## Chlorocebus sabaeus NCBP2 – Nuclear cap-binding protein subunit 2

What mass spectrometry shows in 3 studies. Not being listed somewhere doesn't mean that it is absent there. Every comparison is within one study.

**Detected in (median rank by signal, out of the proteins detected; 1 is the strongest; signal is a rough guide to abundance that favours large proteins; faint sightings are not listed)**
- Vero E6 cells (Chlorocebus sabaeus with Severe acute respiratory syndrome coronavirus 2) [no. 1700 of 5200 (2 studies, 1200 to 2100)]
- Vero E6 cells [no. 1700 of 5100 (2 studies, 790 to 2500)]
- COS-7 cells [no. 2700 of 7900 (1 study)]